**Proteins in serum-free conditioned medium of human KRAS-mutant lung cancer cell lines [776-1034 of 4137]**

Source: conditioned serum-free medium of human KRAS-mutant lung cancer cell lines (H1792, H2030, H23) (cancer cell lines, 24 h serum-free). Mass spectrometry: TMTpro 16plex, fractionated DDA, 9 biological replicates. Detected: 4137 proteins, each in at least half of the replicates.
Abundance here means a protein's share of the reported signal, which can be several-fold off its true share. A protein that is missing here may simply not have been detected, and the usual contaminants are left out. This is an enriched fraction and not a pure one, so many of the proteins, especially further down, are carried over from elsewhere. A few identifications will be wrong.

RPL23 (Large ribosomal subunit protein uL14): 340 ppm, known location: cytoplasm; CAPG (Macrophage-capping protein): 340 ppm, known location: nucleus and cytoplasm; EIF3D (Eukaryotic translation initiation factor 3 subunit D): 340 ppm, known location: cytoplasm; ADSS2 (Adenylosuccinate synthetase isozyme 2): 340 ppm, known location: cytoplasm and mitochondrion; BAG3 (BAG family molecular chaperone regulator 3): 340 ppm, known location: nucleus and cytoplasm; AP2A1 (AP-2 complex subunit alpha-1): 340 ppm, known location: cell membrane and membrane; SEMA4B (Semaphorin-4B): 340 ppm, known location: membrane; CTSL (Procathepsin L): 340 ppm, known location: lysosome and apical cell membrane; NPLOC4 (Nuclear protein localization protein 4 homolog): 340 ppm, known location: cytoplasm and cytosol; SLK (STE20-like serine/threonine-protein kinase): 340 ppm, known location: cytoplasm; HMGN4 (High mobility group nucleosome-binding domain-containing protein 4): 340 ppm, known location: nucleus; DKK1 (Dickkopf-related protein 1): 340 ppm, known location: secreted; L1CAM (Neural cell adhesion molecule L1): 340 ppm, known location: cell membrane and cell projection; TXNDC12 (Thioredoxin domain-containing protein 12): 340 ppm, known location: endoplasmic reticulum; ZYX (Zyxin): 340 ppm, known location: cytoplasm and cytoskeleton; PSMD6 (26S proteasome non-ATPase regulatory subunit 6): 330 ppm; CAPN1 (Calpain-1 catalytic subunit): 330 ppm, known location: cytoplasm and cell membrane; XPNPEP1 (Xaa-Pro aminopeptidase 1): 330 ppm, known location: cytoplasm and cytosol; HMCN1 (Hemicentin-1): 330 ppm, known location: secreted and extracellular space; DEK (Protein DEK): 330 ppm, known location: nucleus; NAA25 (N-alpha-acetyltransferase 25, NatB auxiliary subunit): 330 ppm, known location: cytoplasm; RPL35A (Large ribosomal subunit protein eL33): 330 ppm, known location: cytoplasm; CFL2 (Cofilin-2): 330 ppm, known location: nucleus and cytoplasm; PRDX4 (Peroxiredoxin-4): 330 ppm, known location: cytoplasm and endoplasmic reticulum; EEF1A2 (Elongation factor 1-alpha 2): 330 ppm, known location: endoplasmic reticulum.
HNRNPDL (Heterogeneous nuclear ribonucleoprotein D-like): 330 ppm, known location: nucleus and cytoplasm; IMPDH2 (Inosine-5'-monophosphate dehydrogenase 2): 330 ppm, known location: cytoplasm and nucleus; ZC3H18 (Zinc finger CCCH domain-containing protein 18): 330 ppm, known location: nucleus; HCFC1 (Host cell factor 1): 330 ppm, known location: cytoplasm and nucleus; BIN1 (Myc box-dependent-interacting protein 1): 330 ppm, known location: nucleus and cytoplasm; ADGRG6 (Adhesion G-protein coupled receptor G6): 330 ppm, known location: cell membrane; OTUB1 (Ubiquitin thioesterase OTUB1): 330 ppm, known location: cytoplasm; PABPN1 (Polyadenylate-binding protein 2): 330 ppm, known location: nucleus and cytoplasm; RAB11B (Ras-related protein Rab-11B): 330 ppm, known location: recycling endosome membrane and cytoplasmic vesicle; ATP5F1A (ATP synthase F(1) complex subunit alpha, mitochondrial): 330 ppm, known location: mitochondrion and cell membrane; RAB7A (Ras-related protein Rab-7a): 330 ppm, known location: cytoplasmic vesicle and phagosome membrane; PVR (Poliovirus receptor): 330 ppm, known location: cell membrane and secreted; RPL14 (Large ribosomal subunit protein eL14): 330 ppm, known location: cytoplasm; SCRN1 (Secernin-1): 320 ppm, known location: cytoplasm; RTRAF (RNA transcription, translation and transport factor protein): 320 ppm, known location: nucleus and cytoplasm; VEGFC (Vascular endothelial growth factor C): 320 ppm, known location: secreted; VBP1 (Prefoldin subunit 3): 320 ppm, known location: cytoplasm and nucleus; SNRPB (Small nuclear ribonucleoprotein-associated proteins B and B'): 320 ppm, known location: cytoplasm and cytosol; DPYSL3 (Dihydropyrimidinase-related protein 3): 320 ppm, known location: cytoplasm and cell projection; ATP6V1A (V-type proton ATPase catalytic subunit A): 320 ppm, known location: cytoplasm and cytosol; TXLNA (Alpha-taxilin): 320 ppm; CTNNB1 (Catenin beta-1): 320 ppm, known location: cytoplasm and nucleus; ITGA2 (Integrin alpha-2): 320 ppm, known location: membrane; EIF3I (Eukaryotic translation initiation factor 3 subunit I): 320 ppm, known location: cytoplasm; VCAN (Versican core protein): 320 ppm, known location: secreted and extracellular space.
CS (Citrate synthase, mitochondrial): 320 ppm, known location: mitochondrion; PSMB6 (Proteasome subunit beta type-6): 320 ppm, known location: cytoplasm and nucleus; EIF1AX (Eukaryotic translation initiation factor 1A, X-chromosomal): 320 ppm, known location: cytoplasm; AP2M1 (AP-2 complex subunit mu): 320 ppm, known location: cell membrane and membrane; SERPINB9 (Serpin B9): 320 ppm, known location: cytoplasm; ADK (Adenosine kinase): 320 ppm, known location: nucleus and cytoplasm; SLC38A10 (Solute carrier family 38 member 10): 320 ppm, known location: membrane; CHID1 (Chitinase domain-containing protein 1): 320 ppm, known location: secreted and lysosome; PAK2 (Serine/threonine-protein kinase PAK 2): 310 ppm, known location: cytoplasm and nucleus; COL18A1 (Collagen alpha-1(XVIII) chain): 310 ppm, known location: secreted and extracellular space; GNS (N-acetylglucosamine-6-sulfatase): 310 ppm, known location: lysosome; HEBP2 (Heme-binding protein 2): 310 ppm, known location: cytoplasm and mitochondrion; RPS25 (Small ribosomal subunit protein eS25): 310 ppm, known location: cytoplasm; MCM5 (DNA replication licensing factor MCM5): 310 ppm, known location: nucleus and chromosome; SDCBP (Syntenin-1): 310 ppm, known location: cell junction and focal adhesion; IPO9 (Importin-9): 310 ppm, known location: cytoplasm and nucleus; UBE2M (NEDD8-conjugating enzyme Ubc12): 310 ppm; DKK3 (Dickkopf-related protein 3): 310 ppm, known location: secreted; STC2 (Stanniocalcin-2): 310 ppm, known location: secreted; ACTL6A (Actin-like protein 6A): 310 ppm, known location: nucleus; SVEP1 (Sushi, von Willebrand factor type A, EGF and pentraxin domain-containing protein 1): 310 ppm, known location: secreted and nucleus; ASL (Argininosuccinate lyase): 310 ppm; ALDH7A1 (Alpha-aminoadipic semialdehyde dehydrogenase): 310 ppm, known location: cytoplasm and cytosol; DDX6 (Probable ATP-dependent RNA helicase DDX6): 310 ppm, known location: cytoplasm and p-body; ERO1A (ERO1-like protein alpha): 310 ppm, known location: endoplasmic reticulum and Golgi.
ASNS (Asparagine synthetase [glutamine-hydrolyzing]): 310 ppm; LDLR (Low-density lipoprotein receptor): 310 ppm, known location: cell membrane and membrane; CUL4B (Cullin-4B): 310 ppm, known location: cytoplasm and nucleus; LGALS3 (Galectin-3): 310 ppm, known location: cytoplasm and nucleus; PSMD4 (26S proteasome non-ATPase regulatory subunit 4): 310 ppm; SF1 (Splicing factor 1): 310 ppm, known location: nucleus; TMOD3 (Tropomodulin-3): 310 ppm, known location: cytoplasm and cytoskeleton; ACAT1 (Acetyl-CoA acetyltransferase, mitochondrial): 310 ppm, known location: mitochondrion; PRKAR2A (cAMP-dependent protein kinase type II-alpha regulatory subunit): 310 ppm, known location: cytoplasm and cell membrane; PPIH (Peptidyl-prolyl cis-trans isomerase H): 310 ppm, known location: nucleus and cytoplasm; SPP1 (Osteopontin): 310 ppm, known location: secreted; METAP2 (Methionine aminopeptidase 2): 310 ppm, known location: cytoplasm; RPS12 (Small ribosomal subunit protein eS12): 310 ppm, known location: cytoplasm and nucleus; RPL18A (Large ribosomal subunit protein eL20): 300 ppm, known location: cytoplasm; TCERG1 (Transcription elongation regulator 1): 300 ppm, known location: nucleus; PSMD14 (26S proteasome non-ATPase regulatory subunit 14): 300 ppm; NOP56 (Nucleolar protein 56): 300 ppm, known location: nucleus and nucleolus; SUMO2 (Small ubiquitin-related modifier 2): 300 ppm, known location: nucleus and pml body; TGFB2 (Transforming growth factor beta-2 proprotein): 300 ppm, known location: secreted and extracellular space; CRKL (Crk-like protein): 300 ppm; PCNP (PEST proteolytic signal-containing nuclear protein): 300 ppm, known location: nucleus; NSUN2 (RNA cytosine C(5)-methyltransferase NSUN2): 300 ppm, known location: nucleus and nucleolus; PPIF (Peptidyl-prolyl cis-trans isomerase F, mitochondrial): 300 ppm, known location: mitochondrion; ISOC1 (Isochorismatase domain-containing protein 1): 300 ppm; PLIN3 (Perilipin-3): 300 ppm, known location: lipid droplet and endosome membrane.
P3H1 (Prolyl 3-hydroxylase 1): 300 ppm, known location: endoplasmic reticulum and secreted; YBX1 (Y-box-binding protein 1): 300 ppm, known location: cytoplasm and nucleus; AHNAK2 (Protein AHNAK2): 300 ppm, known location: nucleus; JPT1 (Jupiter microtubule associated homolog 1): 300 ppm, known location: nucleus and cytoplasm; LRRC59 (Leucine-rich repeat-containing protein 59): 300 ppm, known location: microsome membrane and endoplasmic reticulum; FHL2 (Four and a half LIM domains protein 2): 300 ppm, known location: cytoplasm and nucleus; THBS3 (Thrombospondin-3): 300 ppm; PPP2R5D (Serine/threonine-protein phosphatase 2A 56 kDa regulatory subunit delta isoform): 300 ppm, known location: cytoplasm and nucleus; TXNDC17 (Thioredoxin domain-containing protein 17): 300 ppm, known location: cytoplasm; DDAH1 (N(G),N(G)-dimethylarginine dimethylaminohydrolase 1): 300 ppm; RNASET2 (Ribonuclease T2): 300 ppm, known location: secreted and lysosome; ATP6V1B2 (V-type proton ATPase subunit B, brain isoform): 300 ppm, known location: apical cell membrane and melanosome; DNAJB1 (DnaJ homolog subfamily B member 1): 300 ppm, known location: cytoplasm and nucleus; FAH (Fumarylacetoacetase): 300 ppm; ADPRS (ADP-ribosylhydrolase ARH3): 300 ppm, known location: nucleus and cytoplasm; SHMT2 (Serine hydroxymethyltransferase, mitochondrial): 290 ppm, known location: mitochondrion and cytoplasm; PFDN4 (Prefoldin subunit 4): 290 ppm, known location: nucleus and cytoplasm; TNPO1 (Transportin-1): 290 ppm, known location: cytoplasm and nucleus; SEC31A (Protein transport protein Sec31A): 290 ppm, known location: cytoplasm and cytoplasmic vesicle; SRSF7 (Serine/arginine-rich splicing factor 7): 290 ppm, known location: nucleus and cytoplasm; EXT2 (Exostosin-2): 290 ppm, known location: Golgi and endoplasmic reticulum; LAMB2 (Laminin subunit beta-2): 290 ppm, known location: secreted and extracellular space; RPS23 (Small ribosomal subunit protein uS12): 290 ppm, known location: cytoplasm and cytosol; CEP170 (Centrosomal protein of 170 kDa): 290 ppm, known location: cytoplasm and cytoskeleton; DBNL (Drebrin-like protein): 290 ppm, known location: cytoplasm and cytoskeleton.
PITRM1 (Presequence protease, mitochondrial): 290 ppm, known location: mitochondrion; KLC1 (Kinesin light chain 1): 290 ppm, known location: cell projection and growth cone; RPS24 (Small ribosomal subunit protein eS24): 290 ppm, known location: cytoplasm and nucleus; SPINT1 (Kunitz-type protease inhibitor 1): 290 ppm, known location: secreted and cytoplasm; MDK (Midkine): 290 ppm, known location: secreted; PBDC1 (Protein PBDC1): 290 ppm; MAN2B1 (Lysosomal alpha-mannosidase): 290 ppm, known location: lysosome; ARPC4 (Actin-related protein 2/3 complex subunit 4): 290 ppm, known location: cytoplasm and cytoskeleton; ZPR1 (Zinc finger protein ZPR1): 290 ppm, known location: nucleus and nucleolus; HNRNPUL1 (Heterogeneous nuclear ribonucleoprotein U-like protein 1): 290 ppm, known location: nucleus; H1-4 (Histone H1.4): 290 ppm, known location: nucleus and chromosome; VAPA (Vesicle-associated membrane protein-associated protein A): 290 ppm, known location: endoplasmic reticulum and cell membrane; CHMP5 (Charged multivesicular body protein 5): 290 ppm, known location: cytoplasm and cytosol; EHD1 (EH domain-containing protein 1): 290 ppm, known location: recycling endosome membrane and early endosome membrane; UBTF (Nucleolar transcription factor 1): 290 ppm, known location: nucleus and nucleolus; LGMN (Legumain): 290 ppm, known location: lysosome; ENO2 (Gamma-enolase): 280 ppm, known location: cytoplasm and cell membrane; PGP (Glycerol-3-phosphate phosphatase): 280 ppm; HMGB3 (High mobility group protein B3): 280 ppm, known location: nucleus and chromosome; BCCIP (BRCA2 and CDKN1A-interacting protein): 280 ppm, known location: nucleus and cytoplasm; UBE2N (Ubiquitin-conjugating enzyme E2 N): 280 ppm, known location: nucleus and cytoplasm; DNM1L (Dynamin-1-like protein): 280 ppm, known location: cytoplasm and cytosol; NMT1 (Glycylpeptide N-tetradecanoyltransferase 1): 280 ppm, known location: cytoplasm and cytosol; RSF1 (Remodeling and spacing factor 1): 280 ppm, known location: nucleus; SMAP (Small acidic protein): 280 ppm.
GLA (Alpha-galactosidase A): 280 ppm, known location: lysosome; EIF3F (Eukaryotic translation initiation factor 3 subunit F): 280 ppm, known location: cytoplasm; XPOT (Exportin-T): 280 ppm, known location: nucleus and cytoplasm; COPS4 (COP9 signalosome complex subunit 4): 280 ppm, known location: cytoplasm and nucleus; DNAJA1 (DnaJ homolog subfamily A member 1): 280 ppm, known location: membrane and cytoplasm; MYDGF (Myeloid-derived growth factor): 280 ppm, known location: secreted and endoplasmic reticulum; NANS (N-acetylneuraminate-9-phosphate synthase): 280 ppm; UBE2K (Ubiquitin-conjugating enzyme E2 K): 280 ppm, known location: cytoplasm; CTSA (Lysosomal protective protein): 280 ppm, known location: lysosome; HNRNPH3 (Heterogeneous nuclear ribonucleoprotein H3): 280 ppm, known location: nucleus; TCEA1 (Transcription elongation factor A protein 1): 280 ppm, known location: nucleus; NUDT21 (Cleavage and polyadenylation specificity factor subunit 5): 280 ppm, known location: nucleus and cytoplasm; TPM2 (Tropomyosin beta chain): 280 ppm, known location: cytoplasm and cytoskeleton; PTPRS (Receptor-type tyrosine-protein phosphatase S): 280 ppm, known location: cell membrane and cell projection; ITGB4 (Integrin beta-4): 280 ppm, known location: cell membrane and cell junction; ENO3 (Beta-enolase): 280 ppm, known location: cytoplasm; ELOB (Elongin-B): 280 ppm, known location: nucleus; LUC7L2 (Putative RNA-binding protein Luc7-like 2): 280 ppm, known location: nucleus and nucleoplasm; PROS1 (Vitamin K-dependent protein S): 280 ppm, known location: secreted; COPE (Coatomer subunit epsilon): 280 ppm, known location: cytoplasm and Golgi; PPIL1 (Peptidyl-prolyl cis-trans isomerase-like 1): 280 ppm, known location: nucleus; ECPAS (Proteasome adapter and scaffold protein ECM29): 280 ppm, known location: endoplasmic reticulum and endosome; DENR (Density-regulated protein): 280 ppm, known location: cytoplasm; GRPEL1 (GrpE protein homolog 1, mitochondrial): 280 ppm, known location: mitochondrion; BTD (Biotinidase): 280 ppm, known location: secreted and extracellular space.
RPL34 (Large ribosomal subunit protein eL34): 280 ppm, known location: cytoplasm and cytosol; HNRNPF (Heterogeneous nuclear ribonucleoprotein F): 280 ppm, known location: nucleus and nucleoplasm; PFDN1 (Prefoldin subunit 1): 280 ppm; ADSL (Adenylosuccinate lyase): 280 ppm; UTP14A (U3 small nucleolar RNA-associated protein 14 homolog A): 270 ppm, known location: nucleus and nucleolus; HUWE1 (E3 ubiquitin-protein ligase HUWE1): 270 ppm, known location: cytoplasm and nucleus; PFN2 (Profilin-2): 270 ppm, known location: cytoplasm and cytoskeleton; REXO2 (Oligoribonuclease, mitochondrial): 270 ppm, known location: mitochondrion and cytoplasm; SNRPD3 (Small nuclear ribonucleoprotein Sm D3): 270 ppm, known location: cytoplasm and cytosol; RPS13 (Small ribosomal subunit protein uS15): 270 ppm, known location: cytoplasm and nucleus; HTRA3 (Serine protease HTRA3): 270 ppm, known location: secreted; RBM12 (RNA-binding protein 12): 270 ppm, known location: nucleus; DDX27 (Probable ATP-dependent RNA helicase DDX27): 270 ppm, known location: nucleus and nucleolus; ADAMTS1 (A disintegrin and metalloproteinase with thrombospondin motifs 1): 270 ppm, known location: secreted and extracellular space; CTSB (Cathepsin B): 270 ppm, known location: lysosome and melanosome; HNRNPA0 (Heterogeneous nuclear ribonucleoprotein A0): 270 ppm, known location: nucleus; ARPC5 (Actin-related protein 2/3 complex subunit 5): 270 ppm, known location: cytoplasm and cytoskeleton; SNRPA1 (U2 small nuclear ribonucleoprotein A'): 270 ppm, known location: nucleus; PRP4K (Serine/threonine-protein kinase PRP4 homolog): 270 ppm, known location: nucleus and chromosome; FLII (Protein flightless-1 homolog): 270 ppm, known location: nucleus and cytoplasm; LRP1 (Prolow-density lipoprotein receptor-related protein 1): 270 ppm, known location: cell membrane and membrane; ZRANB2 (Zinc finger Ran-binding domain-containing protein 2): 270 ppm, known location: nucleus; EIF4A3 (Eukaryotic initiation factor 4A-III): 270 ppm, known location: nucleus and cytoplasm; PSMD5 (26S proteasome non-ATPase regulatory subunit 5): 270 ppm; MYL12B (Myosin regulatory light chain 12B): 270 ppm.
ARPC3 (Actin-related protein 2/3 complex subunit 3): 270 ppm, known location: cytoplasm and cytoskeleton; SERPINF1 (Pigment epithelium-derived factor): 270 ppm, known location: secreted and melanosome; YLPM1 (YLP motif-containing protein 1): 270 ppm, known location: nucleus; RPL18 (Large ribosomal subunit protein eL18): 270 ppm, known location: cytoplasm and cytosol; HSPA13 (Heat shock 70 kDa protein 13): 270 ppm, known location: microsome and endoplasmic reticulum; DRG1 (Developmentally-regulated GTP-binding protein 1): 270 ppm, known location: nucleus and cytoplasm; FHL1 (Four and a half LIM domains protein 1): 270 ppm, known location: cytoplasm and nucleus; TRAP1 (Heat shock protein 75 kDa, mitochondrial): 270 ppm, known location: mitochondrion; FTH1 (Ferritin heavy chain): 270 ppm, known location: cytoplasm and lysosome; SUPT5H (Transcription elongation factor SPT5): 270 ppm, known location: nucleus; SERPINB8 (Serpin B8): 270 ppm, known location: cytoplasm; EIF4A2 (Eukaryotic initiation factor 4A-II): 270 ppm; PCBP1 (Poly(rC)-binding protein 1): 270 ppm, known location: nucleus and cytoplasm; HMGA2 (High mobility group protein HMGI-C): 270 ppm, known location: nucleus; HMGB2 (High mobility group protein B2): 270 ppm, known location: nucleus and chromosome; LFNG (Beta-1,3-N-acetylglucosaminyltransferase lunatic fringe): 270 ppm, known location: Golgi; PGLS (6-phosphogluconolactonase): 260 ppm, known location: cytoplasm; DMBT1 (Scavenger receptor cysteine-rich domain-containing protein DMBT1): 260 ppm, known location: secreted; PLXNB2 (Plexin-B2): 260 ppm, known location: cell membrane; GBE1 (1,4-alpha-glucan-branching enzyme): 260 ppm; NUP93 (Nuclear pore complex protein Nup93): 260 ppm, known location: nucleus and nuclear pore complex; UFD1 (Ubiquitin recognition factor in ER-associated degradation protein 1): 260 ppm, known location: nucleus and cytoplasm; CUTA (Protein CutA): 260 ppm; GRB2 (Growth factor receptor-bound protein 2): 260 ppm, known location: nucleus and cytoplasm; RBM8A (RNA-binding protein 8A): 260 ppm, known location: nucleus and cytoplasm.
EPHA2 (Ephrin type-A receptor 2): 260 ppm, known location: cell membrane and cell projection; CCDC6 (Coiled-coil domain-containing protein 6): 260 ppm, known location: cytoplasm and cytoskeleton; ITGA6 (Integrin alpha-6): 260 ppm, known location: cell membrane; CTSH (Pro-cathepsin H): 260 ppm, known location: lysosome; FXR1 (RNA-binding protein FXR1): 260 ppm, known location: cytoplasm and cytoplasmic ribonucleoprotein granule; MGAT5 (Alpha-1,6-mannosylglycoprotein 6-beta-N-acetylglucosaminyltransferase A): 260 ppm, known location: Golgi and secreted; EBNA1BP2 (Probable rRNA-processing protein EBP2): 260 ppm, known location: nucleus and nucleolus; SH3GL1 (Endophilin-A2): 260 ppm, known location: cytoplasm and early endosome membrane; CTPS1 (CTP synthase 1): 260 ppm, known location: cytoplasm and cytosol; CAT (Catalase): 260 ppm, known location: peroxisome; PSMB9 (Proteasome subunit beta type-9): 260 ppm, known location: cytoplasm and nucleus; SMARCC2 (SWI/SNF complex subunit SMARCC2): 260 ppm, known location: nucleus; ENAH (Protein enabled homolog): 260 ppm, known location: cytoplasm and cytoskeleton; PNPT1 (Polyribonucleotide nucleotidyltransferase 1, mitochondrial): 260 ppm, known location: cytoplasm and mitochondrion; DUT (Deoxyuridine 5'-triphosphate nucleotidohydrolase, mitochondrial): 260 ppm, known location: nucleus and mitochondrion; THUMPD1 (THUMP domain-containing protein 1): 260 ppm; CYRIB (CYFIP-related Rac1 interactor B): 260 ppm, known location: membrane and mitochondrion; LMAN2 (Vesicular integral-membrane protein VIP36): 260 ppm, known location: endoplasmic reticulum and Golgi; TBCB (Tubulin-folding cofactor B): 260 ppm, known location: cytoplasm and cytoskeleton; PALM2AKAP2 (PALM2-AKAP2 fusion protein): 260 ppm, known location: apical cell membrane; NAP1L4 (Nucleosome assembly protein 1-like 4): 260 ppm, known location: nucleus and cytoplasm; CTSV (Cathepsin L2): 260 ppm, known location: lysosome; DNAJC9 (DnaJ homolog subfamily C member 9): 260 ppm, known location: nucleus and cytoplasm; HGS (Hepatocyte growth factor-regulated tyrosine kinase substrate): 260 ppm, known location: cytoplasm and early endosome membrane; RPS17 (Small ribosomal subunit protein eS17): 250 ppm, known location: cytoplasm and nucleus.
GRN (Progranulin): 250 ppm, known location: secreted and lysosome; EIF1 (Eukaryotic translation initiation factor 1): 250 ppm, known location: cytoplasm; GM2A (Ganglioside GM2 activator): 250 ppm, known location: lysosome; PCSK9 (Proprotein convertase subtilisin/kexin type 9): 250 ppm, known location: cytoplasm and secreted; AIP (AH receptor-interacting protein): 250 ppm, known location: cytoplasm; RPL35 (Large ribosomal subunit protein uL29): 250 ppm, known location: cytoplasm; TAGLN (Transgelin): 250 ppm, known location: cytoplasm; RSU1 (Ras suppressor protein 1): 250 ppm; SKP1 (S-phase kinase-associated protein 1): 250 ppm.